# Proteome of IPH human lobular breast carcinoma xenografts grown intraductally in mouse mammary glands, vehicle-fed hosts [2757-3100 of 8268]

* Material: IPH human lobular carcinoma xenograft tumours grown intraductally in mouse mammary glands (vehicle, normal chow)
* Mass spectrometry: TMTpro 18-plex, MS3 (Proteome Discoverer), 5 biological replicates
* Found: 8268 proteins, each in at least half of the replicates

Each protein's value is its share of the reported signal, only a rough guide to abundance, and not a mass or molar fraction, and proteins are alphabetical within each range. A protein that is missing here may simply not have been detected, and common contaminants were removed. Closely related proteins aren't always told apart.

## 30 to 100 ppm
gene,organism
ABCC3,Homo sapiens
ACBD5,Homo sapiens
Acp2,Mus musculus
ACTN1,Homo sapiens
ADAM10,Homo sapiens
ADAM17,Homo sapiens
Aebp1,Mus musculus
Afdn,Mus musculus
Agrn,Mus musculus
AGTRAP,Homo sapiens
AKAP8,Homo sapiens
ALB,Homo sapiens
Ambp,Mus musculus
Ankrd44,Mus musculus
ANKRD46,Homo sapiens
ANKS1A,Homo sapiens
ANO1,Homo sapiens
ANXA1,Homo sapiens
Anxa3,Mus musculus
Anxa4,Mus musculus
Anxa6,Mus musculus
AP1M2,Homo sapiens
Ap2a1,Mus musculus
Ap3b1,Mus musculus
AP3S2,Homo sapiens
Apex1,Mus musculus
Apmap,Mus musculus
APPL2,Homo sapiens
ARSD,Homo sapiens
ASAP3,Homo sapiens
ATG3,Homo sapiens
ATP2A2,Homo sapiens
Atp5f1c,Mus musculus
Atp5pb,Mus musculus
Atp5pf,Mus musculus
Atp6v1h,Mus musculus
ATRX,Homo sapiens
ATXN2L,Homo sapiens
Azgp1,Mus musculus
BAD,Homo sapiens
Bag1,Mus musculus
BCAS3,Homo sapiens
Bcl2l1,Mus musculus
BRK1,Homo sapiens
Bsg,Mus musculus
C1qa,Mus musculus
C6orf132,Homo sapiens
CACTIN,Homo sapiens
CALCOCO1,Homo sapiens
CAPRIN1,Homo sapiens
CASKIN2,Homo sapiens
CASP7,Homo sapiens
Cbr3,Mus musculus
CCDC86,Homo sapiens
CCNK,Homo sapiens
Cd209b,Mus musculus
Cd209d,Mus musculus
CDC123,Homo sapiens
CDC73,Homo sapiens
CDH3,Homo sapiens
CDK12,Homo sapiens
CDKN2A,Homo sapiens
CEACAM6,Homo sapiens
CFDP1,Homo sapiens
Clybl,Mus musculus
Cmbl,Mus musculus
CNOT3,Homo sapiens
COG5,Homo sapiens
Col1a1,Mus musculus
Col1a2,Mus musculus
Col3a1,Mus musculus
COPG1,Homo sapiens
CORO1C,Homo sapiens
Coro1c,Mus musculus
Cox5b,Mus musculus
Cpt1a,Mus musculus
Cryl1,Mus musculus
CSE1L,Homo sapiens
Ctnnd1,Mus musculus
CTPS2,Homo sapiens
Ctsh,Mus musculus
Cyb5a,Mus musculus
CYBC1,Homo sapiens
CZIB,Homo sapiens
Dars1,Mus musculus
Ddx39a,Mus musculus
DEPTOR,Homo sapiens
DHPS,Homo sapiens
Dhx8,Mus musculus
DIP2B,Homo sapiens
DIP2C,Homo sapiens
DMXL1,Homo sapiens
Dnajc5,Mus musculus
DPP9,Homo sapiens
DRAP1,Homo sapiens
DSC2,Homo sapiens
EBAG9,Homo sapiens
Eci2,Mus musculus
Eef1a2,Mus musculus
Eef1g,Mus musculus
EIF2S1,Homo sapiens
EIF6,Homo sapiens
Emcn,Mus musculus
Entpd1,Mus musculus
Entpd2,Mus musculus
EPM2AIP1,Homo sapiens
EPN2,Homo sapiens
ERLIN1,Homo sapiens
Erlin2,Mus musculus
ESYT2,Homo sapiens
Ezr,Mus musculus
Fermt3,Mus musculus
Fis1,Mus musculus
Fkbp10,Mus musculus
Fkbp15,Mus musculus
FLYWCH2,Homo sapiens
FMR1,Homo sapiens
FTSJ3,Homo sapiens
FUT5,Homo sapiens
GADD45GIP1,Homo sapiens
Gbp7,Mus musculus
GLRX,Homo sapiens
Glrx3,Mus musculus
GNB1,Homo sapiens
Gne,Mus musculus
GNL1,Homo sapiens
GOLPH3L,Homo sapiens
GPD1L,Homo sapiens
GSK3B,Homo sapiens
Gstk1,Mus musculus
GTPBP1,Homo sapiens
GTPBP10,Homo sapiens
H3-7,Homo sapiens
HACD2,Homo sapiens
HAGH,Homo sapiens
Hbb-b2,Mus musculus
HEATR1,Homo sapiens
HEMK2,Homo sapiens
Hibch,Mus musculus
Hip1,Mus musculus
HLA-C,Homo sapiens
HMCES,Homo sapiens
HNMT,Homo sapiens
Hnrnpul2,Mus musculus
HPRT1,Homo sapiens
Hspa1l,Mus musculus
Iah1,Mus musculus
Ide,Mus musculus
IDI1,Homo sapiens
IFT25,Homo sapiens
IGFBP2,Homo sapiens
Impa1,Mus musculus
Inhca,Mus musculus
INPPL1,Homo sapiens
IPO11,Homo sapiens
ITFG1,Homo sapiens
ITPRID2,Homo sapiens
L2HGDH,Homo sapiens
LAMB1,Homo sapiens
LCMT1,Homo sapiens
Lgals3,Mus musculus
Lima1,Mus musculus
LMAN2L,Homo sapiens
Lrpprc,Mus musculus
LRRFIP2,Homo sapiens
LSR,Homo sapiens
Lztfl1,Mus musculus
Man2b1,Mus musculus
MAN2B2,Homo sapiens
Map1b,Mus musculus
MAP2K4,Homo sapiens
MAP3K20,Homo sapiens
MATR3,Homo sapiens
MCM7,Homo sapiens
MCUR1,Homo sapiens
MFSD10,Homo sapiens
MFSD6,Homo sapiens
MLEC,Homo sapiens
Mme,Mus musculus
Mogs,Mus musculus
MPI,Homo sapiens
MRPL12,Homo sapiens
MRPL38,Homo sapiens
MTA1,Homo sapiens
MTA2,Homo sapiens
MTCH2,Homo sapiens
Mthfd1,Mus musculus
Mthfd1l,Mus musculus
MTHFD2,Homo sapiens
MVD,Homo sapiens
Myo1c,Mus musculus
NDUFC2,Homo sapiens
Ndufs1,Mus musculus
NDUFV1,Homo sapiens
Nedd4,Mus musculus
NFIC,Homo sapiens
NMT1,Homo sapiens
NOC2L,Homo sapiens
NOL7,Homo sapiens
Oat,Mus musculus
ORMDL3,Homo sapiens
OSGEP,Homo sapiens
PAFAH1B3,Homo sapiens
PALM,Homo sapiens
Paox,Mus musculus
Papln,Mus musculus
PATJ,Homo sapiens
Pbxip1,Mus musculus
PCIF1,Homo sapiens
PDCD4,Homo sapiens
PDE4DIP,Homo sapiens
Pdgfrb,Mus musculus
Pdhb,Mus musculus
PDLIM5,Homo sapiens
Pdpn,Mus musculus
PEX1,Homo sapiens
PFKFB2,Homo sapiens
Pgm1,Mus musculus
Pik3c3,Mus musculus
PLCB3,Homo sapiens
PLEKHA2,Homo sapiens
Plekho2,Mus musculus
PMVK,Homo sapiens
PODXL,Homo sapiens
POGLUT3,Homo sapiens
POLDIP3,Homo sapiens
PPAT,Homo sapiens
Ppic,Mus musculus
PPIF,Homo sapiens
Ppp2r5e,Mus musculus
PPP4R3A,Homo sapiens
PREPL,Homo sapiens
Prkrip1,Mus musculus
PRP4K,Homo sapiens
Prpf31,Mus musculus
PRPSAP1,Homo sapiens
PSMB5,Homo sapiens
PSMD10,Homo sapiens
PSMD3,Homo sapiens
Purb,Mus musculus
PUS1,Homo sapiens
PXMP4,Homo sapiens
PYCARD,Homo sapiens
Pygb,Mus musculus
PYGB,Homo sapiens
QNG1,Homo sapiens
QSOX2,Homo sapiens
RAB29,Homo sapiens
RAB4A,Homo sapiens
RAB5C,Homo sapiens
RAP2B,Homo sapiens
Rbpj,Mus musculus
Rbpms,Mus musculus
Renbp,Mus musculus
RFX5,Homo sapiens
RGS10,Homo sapiens
RMDN3,Homo sapiens
RPL18,Homo sapiens
RPL8,Homo sapiens
RPS3,Homo sapiens
RPS6KA1,Homo sapiens
RRAGC,Homo sapiens
RSRC2,Homo sapiens
RTRAF,Homo sapiens
S100A1,Homo sapiens
S100A11,Homo sapiens
S100a13,Mus musculus
SAMD4B,Homo sapiens
SBNO1,Homo sapiens
Scly,Mus musculus
SCRN2,Homo sapiens
SEC13,Homo sapiens
SELENOH,Homo sapiens
Selenop,Mus musculus
SEPTIN4,Homo sapiens
SERINC3,Homo sapiens
Serpina7,Mus musculus
SF3B4,Homo sapiens
SF3B6,Homo sapiens
Sgcd,Mus musculus
SH3BP4,Homo sapiens
SH3GL1,Homo sapiens
SHMT2,Homo sapiens
SIN3A,Homo sapiens
SLC12A9,Homo sapiens
Slc25a3,Mus musculus
SLC35A1,Homo sapiens
SLC35A4,Homo sapiens
SNRPE,Homo sapiens
Snx1,Mus musculus
SNX30,Homo sapiens
Sorbs1,Mus musculus
Sord,Mus musculus
SORD,Homo sapiens
SP1,Homo sapiens
Spag9,Mus musculus
SPG21,Homo sapiens
SPG7,Homo sapiens
SRSF11,Homo sapiens
Srsf7,Mus musculus
SSRP1,Homo sapiens
STING1,Homo sapiens
Strn4,Mus musculus
Stx7,Mus musculus
SUCLG1,Homo sapiens
SUPT5H,Homo sapiens
SURF1,Homo sapiens
SYNJ2,Homo sapiens
SZRD1,Homo sapiens
Tars1,Mus musculus
TBK1,Homo sapiens
Tbl2,Mus musculus
TIAL1,Homo sapiens
TJP3,Homo sapiens
TM9SF3,Homo sapiens
TMEM245,Homo sapiens
Tmem43,Mus musculus
TMEM97,Homo sapiens
Tmod3,Mus musculus
TRIP13,Homo sapiens
TRRAP,Homo sapiens
TSG101,Homo sapiens
TTC27,Homo sapiens
TTC39A,Homo sapiens
TUBA1C,Homo sapiens
TXLNG,Homo sapiens
TXNDC9,Homo sapiens
UBE2J1,Homo sapiens
UBE4B,Homo sapiens
UBL4A,Homo sapiens
UBR1,Homo sapiens
UBR4,Homo sapiens
Uqcrh,Mus musculus
Vamp3,Mus musculus
Vamp4,Mus musculus
VMA22,Homo sapiens
Washc1,Mus musculus
Wdr45,Mus musculus
WDR48,Homo sapiens
WWOX,Homo sapiens
XPO5,Homo sapiens
ZNF148,Homo sapiens
ZNF318,Homo sapiens
ZNF830,Homo sapiens